Pleurotus ostreatus PLEOSDRAFT_1061445 (PKS_ER domain-containing protein)

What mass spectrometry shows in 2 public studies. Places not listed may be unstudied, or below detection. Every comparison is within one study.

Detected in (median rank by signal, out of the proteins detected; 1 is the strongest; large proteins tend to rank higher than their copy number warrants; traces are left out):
* cultured cells — #340 of 3500 (2 studies, 290 to 390)

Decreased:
* Pleurotus ostreatus mycelium grown in submerged culture | xylose only vs glucose only as carbon source | 2x (n=2)
* Pleurotus ostreatus mycelium grown in submerged culture | 30% glucose/70% xylose vs glucose only as carbon source | 1.6x (n=2)